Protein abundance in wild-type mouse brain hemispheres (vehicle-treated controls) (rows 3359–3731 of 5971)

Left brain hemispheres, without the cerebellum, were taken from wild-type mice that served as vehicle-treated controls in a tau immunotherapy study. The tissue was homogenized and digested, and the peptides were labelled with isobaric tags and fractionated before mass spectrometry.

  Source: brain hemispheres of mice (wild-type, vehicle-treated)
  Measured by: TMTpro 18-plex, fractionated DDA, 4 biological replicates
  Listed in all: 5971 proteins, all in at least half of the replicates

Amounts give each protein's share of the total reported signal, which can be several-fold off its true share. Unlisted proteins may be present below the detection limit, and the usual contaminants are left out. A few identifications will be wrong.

Rank	Gene	Protein id	Protein	Abundance (ppm)
3359	Doc2a	Q7TNF0	Double C2-like domain-containing protein alpha	37
3360	Ubxn2b	Q0KL01	UBX domain-containing protein 2B	37
3361	Mvp	Q9EQK5	Major vault protein	37
3362	Polr2a	P08775	DNA-directed RNA polymerase II subunit RPB1	37
3363	Mta1	Q8K4B0	Metastasis-associated protein MTA1	37
3364	Nme3	Q9WV85	Nucleoside diphosphate kinase 3	37
3365	Uvrag	Q8K245	UV radiation resistance-associated protein	37
3366	Fxn	O35943	Frataxin, mitochondrial	37
3367	Rundc3a	O08576	RUN domain-containing protein 3A	37
3368	Kif1b	Q60575	Kinesin-like protein KIF1B	37
3369	Prelp	Q9JK53	Prolargin	37
3370	Inpp5f	Q8CDA1	Phosphatidylinositide phosphatase SAC2	37
3371	Spryd4	Q91WK1	SPRY domain-containing protein 4	37
3372	Tex2	Q6ZPJ0	Testis-expressed protein 2	37
3373	Robo1	O89026	Roundabout homolog 1	37
3374	Palmd	Q9JHU2	Palmdelphin	37
3375	Ache	P21836	Acetylcholinesterase	37
3376	Q91WE4	Q91WE4	UPF0729 protein C18orf32 homolog	37
3377	Fntb	Q8K2I1	Protein farnesyltransferase subunit beta	37
3378	Pfdn4	E9Q6U4	Prefoldin subunit 4	37
3379	Snrpd3	P62320	Small nuclear ribonucleoprotein Sm D3	37
3380	Zyx	Q62523	Zyxin	37
3381	Uros	P51163	Uroporphyrinogen-III synthase	37
3382	Magi3	Q9EQJ9	Membrane-associated guanylate kinase, WW and PDZ domain-containing protein 3	37
3383	Rbm10	Q99KG3	RNA-binding protein 10	37
3384	Mrps31	Q61733	Small ribosomal subunit protein mS31	37
3385	Coasy	Q9DBL7	Bifunctional coenzyme A synthase	37
3386	Apip	Q9WVQ5	Methylthioribulose-1-phosphate dehydratase	37
3387	Gbf1	Q6DFZ1	Golgi-specific brefeldin A-resistance guanine nucleotide exchange factor 1	37
3388	Sirt5	Q8K2C6	NAD-dependent protein deacylase sirtuin-5, mitochondrial	36
3389	Cnbp	P53996	CCHC-type zinc finger nucleic acid binding protein	36
3390	Adam10	O35598	Disintegrin and metalloproteinase domain-containing protein 10	36
3391	Ndufa13	Q9ERS2	NADH dehydrogenase [ubiquinone] 1 alpha subcomplex subunit 13	36
3392	Gucy1a1	Q9ERL9	Guanylate cyclase soluble subunit alpha-1	36
3393	Tmod1	P49813	Tropomodulin-1	36
3394	Snx32	Q80ZJ7	Sorting nexin-32	36
3395	Lmtk2	Q3TYD6	Serine/threonine-protein kinase LMTK2	36
3396	Ttr	P07309	Transthyretin	36
3397	Tcf4	Q60722	Transcription factor 4	36
3398	Nfix	P70257	Nuclear factor 1 X-type	36
3399	Mrps15	Q9DC71	Small ribosomal subunit protein uS15m	36
3400	Tubgcp3	P58854	Gamma-tubulin complex component 3	36
3401	Ptrhd1	D3Z4S3	Putative peptidyl-tRNA hydrolase PTRHD1	36
3402	Plcb3	P51432	1-phosphatidylinositol 4,5-bisphosphate phosphodiesterase beta-3	36
3403	Trappc5	Q9CQA1	Trafficking protein particle complex subunit 5	36
3404	Tbl1x	Q9QXE7	F-box-like/WD repeat-containing protein TBL1X	36
3405	Dmap1	Q9JI44	DNA methyltransferase 1-associated protein 1	36
3406	Spcs3	Q6ZWQ7	Signal peptidase complex subunit 3	36
3407	Atg9a	Q68FE2	Autophagy-related protein 9A	36
3408	Frmd8	Q3UFK8	FERM domain-containing protein 8	36
3409	Mrpl11	Q9CQF0	Large ribosomal subunit protein uL11m	36
3410	Kcnc1	P15388	Voltage-gated potassium channel KCNC1	36
3411	Arpc1b	Q9WV32	Actin-related protein 2/3 complex subunit 1B	36
3412	Tom1	O88746	Target of Myb1 membrane trafficking protein	36
3413	Slc9a6	A1L3P4	Sodium/hydrogen exchanger 6	36
3414	Timm17b	Q9Z0V7	Mitochondrial import inner membrane translocase subunit Tim17-B	36
3415	Ntpcr	Q9CQA9	Cancer-related nucleoside-triphosphatase homolog	36
3416	Diras1	Q91Z61	GTP-binding protein Di-Ras1	36
3417	Gprin3	Q8BWS5	G protein-regulated inducer of neurite outgrowth 3	36
3418	Sv2c	Q69ZS6	Synaptic vesicle glycoprotein 2C	36
3419	Ufsp2	Q99K23	Ufm1-specific protease 2	35
3420	Ccdc51	Q3URS9	Mitochondrial potassium channel	35
3421	Svip	Q3UZP4	Small VCP/p97-interacting protein	35
3422	Phactr3	Q8BYK5	Phosphatase and actin regulator 3	35
3423	Usp46	P62069	Ubiquitin carboxyl-terminal hydrolase 46	35
3424	Ghitm	Q91VC9	Growth hormone-inducible transmembrane protein	35
3425	Srrm1	Q52KI8	Serine/arginine repetitive matrix protein 1	35
3426	Pde4dip	Q80YT7	Myomegalin	35
3427	Pcm1	Q9R0L6	Pericentriolar material 1 protein	35
3428	Svop	Q8BFT9	Synaptic vesicle 2-related protein	35
3429	Mtrex	Q9CZU3	Exosome RNA helicase MTR4	35
3430	Nup155	Q99P88	Nuclear pore complex protein Nup155	35
3431	Tars2	Q3UQ84	Threonine--tRNA ligase, mitochondrial	35
3432	Ttc19	Q8CC21	Tetratricopeptide repeat protein 19, mitochondrial	35
3433	Dgkd	E9PUQ8	Diacylglycerol kinase delta	35
3434	Snx7	Q9CY18	Sorting nexin-7	35
3435	Afg1l	Q3V384	AFG1-like ATPase	35
3436	Hspa12b	Q9CZJ2	Heat shock 70 kDa protein 12B	35
3437	Mvd	Q99JF5	Diphosphomevalonate decarboxylase	35
3438	Hsd17b8	P50171	(3R)-3-hydroxyacyl-CoA dehydrogenase	35
3439	Cox7b	P56393	Cytochrome c oxidase subunit 7B, mitochondrial	35
3440	Pgam2	O70250	Phosphoglycerate mutase 2	35
3441	Uck1	P52623	Uridine-cytidine kinase 1	35
3442	Thoc1	Q8R3N6	THO complex subunit 1	35
3443	Them6	Q80ZW2	Protein THEM6	35
3444	Tor1aip1	Q921T2	Torsin-1A-interacting protein 1	35
3445	Frmd4a	Q8BIE6	FERM domain-containing protein 4A	35
3446	Khdrbs3	Q9R226	KH domain-containing, RNA-binding, signal transduction-associated protein 3	35
3447	Wdr5	P61965	WD repeat-containing protein 5	35
3448	Chmp1b1	Q99LU0	Charged multivesicular body protein 1B1	34
3449	Map4k3	Q99JP0	Mitogen-activated protein kinase kinase kinase kinase 3	34
3450	Spef2	Q8C9J3	Sperm flagellar protein 2	34
3451	Nanp	Q9CPT3	N-acylneuraminate-9-phosphatase	34
3452	Dars2	Q8BIP0	Aspartate--tRNA ligase, mitochondrial	34
3453	Pgam5	Q8BX10	Serine/threonine-protein phosphatase PGAM5, mitochondrial	34
3454	Mrpl39	Q9JKF7	Large ribosomal subunit protein mL39	34
3455	Gpc4	P51655	Glypican-4	34
3456	Arfgap2	Q99K28	ADP-ribosylation factor GTPase-activating protein 2	34
3457	Wwox	Q91WL8	WW domain-containing oxidoreductase	34
3458	Ewsr1	Q61545	RNA-binding protein EWS	34
3459	Sun2	Q8BJS4	SUN domain-containing protein 2	34
3460	Cbl	P22682	E3 ubiquitin-protein ligase CBL	34
3461	Hsbp1	Q9CQZ1	Heat shock factor-binding protein 1	34
3462	Usp31	E9Q6Y8	Ubiquitin carboxyl-terminal hydrolase	34
3463	Trappc6b	Q9D289	Trafficking protein particle complex subunit 6B	34
3464	Kctd4	Q9D7X1	BTB/POZ domain-containing protein KCTD4	34
3465	Prr36	E9PV26	Proline rich 36	34
3466	Pex5	O09012	Peroxisomal targeting signal 1 receptor	34
3467	Coq3	Q8BMS4	Ubiquinone biosynthesis O-methyltransferase, mitochondrial	34
3468	Scg5	P12961	Neuroendocrine protein 7B2	34
3469	Idi1	P58044	Isopentenyl-diphosphate Delta-isomerase 1	34
3470	Gorasp2	Q99JX3	Golgi reassembly-stacking protein 2	34
3471	Ctsb	P10605	Cathepsin B	34
3472	Pi4k2a	Q2TBE6	Phosphatidylinositol 4-kinase type 2-alpha	34
3473	Kcnip4	Q6PHZ8	Kv channel-interacting protein 4	34
3474	Gba2	Q69ZF3	Non-lysosomal glucosylceramidase	34
3475	Plppr4	Q7TME0	Phospholipid phosphatase-related protein type 4	34
3476	Napepld	Q8BH82	N-acyl-phosphatidylethanolamine-hydrolyzing phospholipase D	34
3477	Ist1	Q9CX00	IST1 homolog	33
3478	Ryr3	A2AGL3	Ryanodine receptor 3	33
3479	Mertk	Q60805	Tyrosine-protein kinase Mer	33
3480	Stx2	Q00262	Syntaxin-2	33
3481	Eif3m	Q99JX4	Eukaryotic translation initiation factor 3 subunit M	33
3482	Mrpl58	Q8R035	Large ribosomal subunit protein mL62	33
3483	Amt	Q8CFA2	Aminomethyltransferase, mitochondrial	33
3484	Adgrl2	Q8JZZ7	Adhesion G protein-coupled receptor L2	33
3485	Nudcd2	Q9CQ48	NudC domain-containing protein 2	33
3486	Mdga2	P60755	MAM domain-containing glycosylphosphatidylinositol anchor protein 2	33
3487	Smap	Q9R0P4	Small acidic protein	33
3488	Gstm2	P15626	Glutathione S-transferase Mu 2	33
3489	Snrpd1	P62315	Small nuclear ribonucleoprotein Sm D1	33
3490	Srpk1	O70551	SRSF protein kinase 1	33
3491	Abl2	Q4JIM5	Tyrosine-protein kinase ABL2	33
3492	Oxnad1	Q8VE38	Oxidoreductase NAD-binding domain-containing protein 1	33
3493	Mrpl47	Q8K2Y7	Large ribosomal subunit protein uL29m	33
3494	Dennd11	Q3UHG7	DENN domain-containing protein 11	33
3495	Tacc2	Q9JJG0	Transforming acidic coiled-coil-containing protein 2	33
3496	Itm2c	Q91VK4	Integral membrane protein 2C	33
3497	Nudt3	Q9JI46	Diphosphoinositol polyphosphate phosphohydrolase 1	33
3498	Adck1	Q9D0L4	AarF domain-containing protein kinase 1	33
3499	Abcg2	Q7TMS5	Broad substrate specificity ATP-binding cassette transporter ABCG2	33
3500	Akap9	Q70FJ1	A-kinase anchor protein 9	33
3501	Sf3b5	Q923D4	Splicing factor 3B subunit 5	33
3502	Txnrd2	Q9JLT4	Thioredoxin reductase 2, mitochondrial	33
3503	Ube2q1	Q7TSS2	Ubiquitin-conjugating enzyme E2 Q1	33
3504	Thtpa	Q8JZL3	Thiamine-triphosphatase	33
3505	Commd10	Q8JZY2	COMM domain-containing protein 10	33
3506	Abcb9	Q9JJ59	ABC-type oligopeptide transporter ABCB9	33
3507	Ube2f	Q9CY34	NEDD8-conjugating enzyme UBE2F	33
3508	Fam91a1	Q3UVG3	Protein FAM91A1	33
3509	Ogfrl1	Q8VE52	Opioid growth factor receptor-like protein 1	33
3510	Cc2d1b	Q8BRN9	Coiled-coil and C2 domain-containing protein 1B	33
3511	Ermp1	Q3UVK0	Endoplasmic reticulum metallopeptidase 1	33
3512	Umps	P13439	Uridine 5'-monophosphate synthase	33
3513	Hddc2	Q3SXD3	5'-deoxynucleotidase HDDC2	33
3514	Lsm8	Q6ZWM4	U6 snRNA-associated Sm-like protein LSm8	33
3515	Srpra	Q9DBG7	Signal recognition particle receptor subunit alpha	33
3516	Ube3b	Q9ES34	Ubiquitin-protein ligase E3B	32
3517	Col6a1	Q04857	Collagen alpha-1(VI) chain	32
3518	Atp6v1g1	Q9CR51	V-type proton ATPase subunit G 1	32
3519	Mapk8ip1	Q9WVI9	C-Jun-amino-terminal kinase-interacting protein 1	32
3520	Rtf1	A2AQ19	RNA polymerase-associated protein RTF1 homolog	32
3521	Fbxo6	Q9QZN4	F-box only protein 6	32
3522	Sf3b4	Q8QZY9	Splicing factor 3B subunit 4	32
3523	Ubxn7	Q6P5G6	UBX domain-containing protein 7	32
3524	Nploc4	P60670	Nuclear protein localization protein 4 homolog	32
3525	Tbc1d10a	P58802	TBC1 domain family member 10A	32
3526	Gyg1	Q9R062	Glycogenin-1	32
3527	Cntnap4	Q99P47	Contactin-associated protein-like 4	32
3528	Cnnm1	Q0GA42	Metal transporter CNNM1	32
3529	Nav1	Q8CH77	Neuron navigator 1	32
3530	Arap2	Q8BZ05	Arf-GAP with Rho-GAP domain, ANK repeat and PH domain-containing protein 2	32
3531	Krt8	P11679	Keratin, type II cytoskeletal 8	32
3532	Scn8a	Q9WTU3	Sodium channel protein type 8 subunit alpha	32
3533	Mlycd	Q99J39	Malonyl-CoA decarboxylase, mitochondrial	32
3534	Col4a1	P02463	Collagen alpha-1(IV) chain	32
3535	Nucks1	Q80XU3	Nuclear ubiquitous casein and cyclin-dependent kinase substrate 1	32
3536	Carmil1	Q6EDY6	F-actin-uncapping protein LRRC16A	32
3537	Tbc1d13	Q8R3D1	TBC1 domain family member 13	32
3538	Itgb8	Q0VBD0	Integrin beta-8	32
3539	Pik3r1	P26450	Phosphatidylinositol 3-kinase regulatory subunit alpha	32
3540	Slc25a15	Q9WVD5	Mitochondrial ornithine transporter 1	32
3541	Mrps10	Q80ZK0	Small ribosomal subunit protein uS10m	32
3542	Mylk	Q6PDN3	Myosin light chain kinase, smooth muscle	32
3543	Trp53i11	Q4QQM4	Tumor protein p53-inducible protein 11	32
3544	Golga4	Q91VW5	Golgin subfamily A member 4	32
3545	Mios	Q8VE19	GATOR2 complex protein MIOS	31
3546	Commd3	Q63829	COMM domain-containing protein 3	31
3547	Krt18	P05784	Keratin, type I cytoskeletal 18	31
3548	Ndufb2	Q9CPU2	NADH dehydrogenase [ubiquinone] 1 beta subcomplex subunit 2, mitochondrial	31
3549	Prrt3	Q6PE13	Proline-rich transmembrane protein 3	31
3550	Niban2	Q8R1F1	Protein Niban 2	31
3551	Spcs2	Q9CYN2	Signal peptidase complex subunit 2	31
3552	Spast	Q9QYY8	Spastin	31
3553	Alpl	P09242	Alkaline phosphatase, tissue-nonspecific isozyme	31
3554	Tbc1d4	Q8BYJ6	TBC1 domain family member 4	31
3555	Abhd3	Q91ZH7	Phospholipase ABHD3	31
3556	Ckm	P07310	Creatine kinase M-type	31
3557	Fbxl20	Q9CZV8	F-box/LRR-repeat protein 20	31
3558	Rusf1	Q91W34	RUS family member 1	31
3559	Zbtb7a	O88939	Zinc finger and BTB domain-containing protein 7A	31
3560	Lysmd1	Q9D0E3	LysM and putative peptidoglycan-binding domain-containing protein 1	31
3561	Babam1	Q3UI43	BRISC and BRCA1-A complex member 1	31
3562	Dnajc16	Q80TN4	DnaJ homolog subfamily C member 16	31
3563	Mettl13	Q91YR5	eEF1A lysine and N-terminal methyltransferase	31
3564	Rap2a	Q80ZJ1	Ras-related protein Rap-2a	31
3565	C1ql3/C1ql2	Q9ESN4	Complement C1q-like protein 3	31
3566	Ttl	P38585	Tubulin--tyrosine ligase	31
3567	Dennd10	Q9D8N2	DENN domain-containing protein 10	31
3568	Cdk16	Q04735	Cyclin-dependent kinase 16	31
3569	Aass	Q99K67	Alpha-aminoadipic semialdehyde synthase, mitochondrial	31
3570	Phf5a	P83870	PHD finger-like domain-containing protein 5A	31
3571	Txlna	Q6PAM1	Alpha-taxilin	31
3572	Serpina1d	Q00897	Alpha-1-antitrypsin 1-4	31
3573	Scn4b	Q7M729	Sodium channel regulatory subunit beta-4	31
3574	Bag2	Q91YN9	BAG family molecular chaperone regulator 2	31
3575	Cbln1	Q9R171	Cerebellin-1	31
3576	Tcf25	Q8R3L2	Ribosome quality control complex subunit TCF25	31
3577	Gdap2	Q9DBL2	Ganglioside-induced differentiation-associated protein 2	30
3578	Pcdh19	Q80TF3	Protocadherin-19	30
3579	Rin1	Q921Q7	Ras and Rab interactor 1	30
3580	Tubg1	P83887	Tubulin gamma-1 chain	30
3581	Prune2	Q52KR3	Protein prune homolog 2	30
3582	Akap8l	Q9R0L7	A-kinase anchor protein 8-like	30
3583	Hmgn1	P18608	Non-histone chromosomal protein HMG-14	30
3584	Srsf6	Q3TWW8	Serine/arginine-rich splicing factor 6	30
3585	Zyg11b	Q3UFS0	Protein zyg-11 homolog B	30
3586	Cfap36	Q8C6E0	Cilia- and flagella-associated protein 36	30
3587	Kit	P05532	Mast/stem cell growth factor receptor Kit	30
3588	Trappc13	Q3TIR1	Trafficking protein particle complex subunit 13	30
3589	Wdr82	Q8BFQ4	WD repeat-containing protein 82	30
3590	Herc4	Q6PAV2	Probable E3 ubiquitin-protein ligase HERC4	30
3591	Rps15	P62843	Small ribosomal subunit protein uS19	30
3592	Stac2	Q8R1B0	SH3 and cysteine-rich domain-containing protein 2	30
3593	Hdhd3	Q9CYW4	Haloacid dehalogenase-like hydrolase domain-containing protein 3	30
3594	Atp6ap2	Q9CYN9	Renin receptor	30
3595	Snrpa1	P57784	U2 small nuclear ribonucleoprotein A'	30
3596	Gpr37l1	Q99JG2	G-protein coupled receptor 37-like 1	30
3597	Ctsl	P06797	Procathepsin L	30
3598	Plppr3	Q7TPB0	Phospholipid phosphatase-related protein type 3	30
3599	Synm	Q70IV5	Synemin	30
3600	S100a1	P56565	Protein S100-A1	30
3601	Ccsap	Q8QZT2	Centriole, cilia and spindle-associated protein	30
3602	Stk25	Q9Z2W1	Serine/threonine-protein kinase 25	30
3603	Lgmn	O89017	Legumain	30
3604	Sphkap	Q6NSW3	A-kinase anchor protein SPHKAP	30
3605	Sin3a	Q60520	Paired amphipathic helix protein Sin3a	30
3606	Araf	P04627	Serine/threonine-protein kinase A-Raf	30
3607	Celf4	Q7TSY6	CUGBP Elav-like family member 4	30
3608	Psd2	Q6P1I6	PH and SEC7 domain-containing protein 2	30
3609	Mief1	Q8BGV8	Mitochondrial dynamics protein MID51	30
3610	Serpina1a/Serpina1c	P07758	Alpha-1-antitrypsin 1-1	30
3611	Sec11c	Q9D8V7	Signal peptidase complex catalytic subunit SEC11C	30
3612	Csnk1g1	Q8BTH8	Casein kinase I isoform gamma-1	30
3613	Ndufaf7	Q9CWG8	Protein arginine methyltransferase NDUFAF7, mitochondrial	30
3614	Apc	Q61315	Adenomatous polyposis coli protein	30
3615	Tmem132a	Q922P8	Transmembrane protein 132A	30
3616	Vps25	Q9CQ80	Vacuolar protein-sorting-associated protein 25	30
3617	Phospho1	Q8R2H9	Phosphoethanolamine/phosphocholine phosphatase	30
3618	Adgrg1	Q8K209	Adhesion G-protein coupled receptor G1	30
3619	Slc39a6	Q8C145	Zinc transporter ZIP6	29
3620	Rilpl1	Q9JJC6	RILP-like protein 1	29
3621	Mien1	Q9CQ86	Migration and invasion enhancer 1	29
3622	Pdzd11	Q9CZG9	PDZ domain-containing protein 11	29
3623	Aftph	Q80WT5	Aftiphilin	29
3624	Cbr4	Q91VT4	3-oxoacyl-[acyl-carrier-protein] reductase	29
3625	Tmem43	Q9DBS1	Transmembrane protein 43	29
3626	Mrpl15	Q9CPR5	Large ribosomal subunit protein uL15m	29
3627	Rer1	Q9CQU3	Protein RER1	29
3628	Mgrn1	Q9D074	E3 ubiquitin-protein ligase MGRN1	29
3629	Gatd1	Q8BFQ8	Glutamine amidotransferase-like class 1 domain-containing protein 1	29
3630	Polr2h	Q923G2	DNA-directed RNA polymerases I, II, and III subunit RPABC3	29
3631	Tiam1	Q60610	Rho guanine nucleotide exchange factor TIAM1	29
3632	Rad23a	P54726	UV excision repair protein RAD23 homolog A	29
3633	Nup107	Q8BH74	Nuclear pore complex protein Nup107	29
3634	Snx15	Q91WE1	Sorting nexin-15	29
3635	Jam2	Q9JI59	Junctional adhesion molecule B	29
3636	Zranb2	Q9R020	Zinc finger Ran-binding domain-containing protein 2	29
3637	Atp5mj	P56379	ATP synthase F(0) complex subunit j, mitochondrial	29
3638	Taok3	Q8BYC6	Serine/threonine-protein kinase TAO3	29
3639	Vldlr	P98156	Very low-density lipoprotein receptor	29
3640	Pex19	Q8VCI5	Peroxisomal biogenesis factor 19	29
3641	Shisa6	Q3UH99	Protein shisa-6	29
3642	Fam151b	D3YUE4	Protein FAM151B	29
3643	Wrnip1	Q91XU0	ATPase WRNIP1	29
3644	Isca2	Q9DCB8	Iron-sulfur cluster assembly 2 homolog, mitochondrial	29
3645	Slc2a13	Q3UHK1	Proton myo-inositol cotransporter	29
3646	Lrfn5	Q8BXA0	Leucine-rich repeat and fibronectin type-III domain-containing protein 5	29
3647	Tomm34	Q9CYG7	Mitochondrial import receptor subunit TOM34	29
3648	Ssr4	Q62186	Translocon-associated protein subunit delta	29
3649	Cd47	Q61735	Leukocyte surface antigen CD47	29
3650	Nme1	P15532	Nucleoside diphosphate kinase A	29
3651	Fga	E9PV24	Fibrinogen alpha chain	29
3652	Adhfe1	Q8R0N6	Hydroxyacid-oxoacid transhydrogenase, mitochondrial	29
3653	Slc7a2	P18581	Cationic amino acid transporter 2	29
3654	Faim2	Q8K097	Protein lifeguard 2	29
3655	Nek7	Q9ES74	Serine/threonine-protein kinase Nek7	29
3656	Mms19	Q9D071	MMS19 nucleotide excision repair protein homolog	29
3657	Gabra4	Q9D6F4	Gamma-aminobutyric acid receptor subunit alpha-4	29
3658	Pde8a	O88502	High affinity cAMP-specific and IBMX-insensitive 3',5'-cyclic phosphodiesterase 8A	29
3659	Dennd4b	Q3U1Y4	DENN domain-containing protein 4B	28
3660	Spata2	Q8K004	Spermatogenesis-associated protein 2	28
3661	Map4k4	P97820	Mitogen-activated protein kinase kinase kinase kinase 4	28
3662	Ntrk3	Q6VNS1	NT-3 growth factor receptor	28
3663	Cox15	Q8BJ03	Heme A synthase COX15	28
3664	Mrps9	Q9D7N3	Small ribosomal subunit protein uS9m	28
3665	Micall1	Q8BGT6	MICAL-like protein 1	28
3666	Clvs2	Q8BG92	Clavesin-2	28
3667	Cdc26	Q99JP4	Anaphase-promoting complex subunit CDC26	28
3668	Rdh11	Q9QYF1	Retinol dehydrogenase 11	28
3669	Pptc7	Q6NVE9	Protein phosphatase PTC7 homolog	28
3670	Csk	P41241	Tyrosine-protein kinase CSK	28
3671	Anapc1	P53995	Anaphase-promoting complex subunit 1	28
3672	Safb2	Q80YR5	Scaffold attachment factor B2	28
3673	Alad	P10518	Delta-aminolevulinic acid dehydratase	28
3674	Fn1	P11276	Fibronectin	28
3675	Nars2	Q8BGV0	Asparaginyl-tRNA synthetase	28
3676	Jakmip1	Q8BVL9	Janus kinase and microtubule-interacting protein 1	28
3677	Cpox	P36552	Oxygen-dependent coproporphyrinogen-III oxidase, mitochondrial	28
3678	Khk	E9Q1Q9	Ketohexokinase	28
3679	Rprd1a	Q8VDS4	Regulation of nuclear pre-mRNA domain-containing protein 1A	28
3680	Slc6a9	P28571	Sodium- and chloride-dependent glycine transporter 1	28
3681	Mrpl2	Q9D773	Large ribosomal subunit protein uL2m	28
3682	C1qc	Q02105	Complement C1q subcomponent subunit C	28
3683	Erh	P84089	Enhancer of rudimentary homolog	28
3684	Gmpr2	Q99L27	GMP reductase 2	28
3685	Tra2a	Q6PFR5	Transformer-2 protein homolog alpha	28
3686	Celf1	P28659	CUGBP Elav-like family member 1	28
3687	Adgrb2	Q8CGM1	Adhesion G protein-coupled receptor B2	28
3688	Lmtk3	A0A3B2WCD2	non-specific serine/threonine protein kinase	28
3689	Snf8	Q9CZ28	Vacuolar-sorting protein SNF8	28
3690	Comtd1	Q8BIG7	Catechol O-methyltransferase domain-containing protein 1	28
3691	Emc4	Q9CZX9	ER membrane protein complex subunit 4	28
3692	Pcyt1a	P49586	Choline-phosphate cytidylyltransferase A	28
3693	Tanc1	Q0VGY8	Protein TANC1	28
3694	Dmac2l	Q9CRA7	ATP synthase subunit s, mitochondrial	28
3695	Chmp6	B1AZ42	Charged multivesicular body protein 6	27
3696	Srprb	P47758	Signal recognition particle receptor subunit beta	27
3697	Adcy1	O88444	Adenylate cyclase type 1	27
3698	Pcsk1	P63239	Neuroendocrine convertase 1	27
3699	Slitrk5	Q810B7	SLIT and NTRK-like protein 5	27
3700	Mlst8	Q9DCJ1	Target of rapamycin complex subunit LST8	27
3701	Brd4	Q9ESU6	Bromodomain-containing protein 4	27
3702	Naa50	Q6PGB6	N-alpha-acetyltransferase 50	27
3703	Ggh	Q9Z0L8	Gamma-glutamyl hydrolase	27
3704	Fxyd1	Q9Z239	Phospholemman	27
3705	Mrpl19	Q9D338	Large ribosomal subunit protein bL19m	27
3706	Herc1	E9PZP8	HECT-type E3 ubiquitin transferase	27
3707	Dnajc27	Q8CFP6	DnaJ homolog subfamily C member 27	27
3708	Cox5b	P19536	Cytochrome c oxidase subunit 5B, mitochondrial	27
3709	Custos	Q3UY34	Protein CUSTOS	27
3710	Mybbp1a	Q7TPV4	Myb-binding protein 1A	27
3711	Eif2b1	Q99LC8	Translation initiation factor eIF2B subunit alpha	27
3712	Fto	Q8BGW1	Alpha-ketoglutarate-dependent dioxygenase FTO	27
3713	Mrpl13	Q9D1P0	Large ribosomal subunit protein uL13m	27
3714	Ptpre	P49446	Receptor-type tyrosine-protein phosphatase epsilon	27
3715	Tpd52l1	O54818	Tumor protein D53	27
3716	Rab22a	P35285	Ras-related protein Rab-22A	27
3717	Irf2bp1	Q8R3Y8	Interferon regulatory factor 2-binding protein 1	27
3718	Sdk2	Q6V4S5	Protein sidekick-2	27
3719	Gpc5	Q8CAL5	Glypican-5	27
3720	Srek1	Q8BZX4	Splicing regulatory glutamine/lysine-rich protein 1	27
3721	Ubr1	O70481	E3 ubiquitin-protein ligase UBR1	27
3722	Eif1/Eif1b	P48024	Eukaryotic translation initiation factor 1	27
3723	Vps18	Q8R307	Vacuolar protein sorting-associated protein 18 homolog	27
3724	Lsm14b	Q8CGC4	Protein LSM14 homolog B	27
3725	Lrrtm1	Q8K377	Leucine-rich repeat transmembrane neuronal protein 1	27
3726	Nup214	Q80U93	Nuclear pore complex protein Nup214	27
3727	Camk1	Q91YS8	Calcium/calmodulin-dependent protein kinase type 1	27
3728	Prpf18	Q8BM39	Pre-mRNA-splicing factor 18	27
3729	Cd34	Q64314	Hematopoietic progenitor cell antigen CD34	27
3730	Poldip3	Q8BG81	Polymerase delta-interacting protein 3	27
3731	Ppp1r1a	Q9ERT9	Protein phosphatase 1 regulatory subunit 1A	27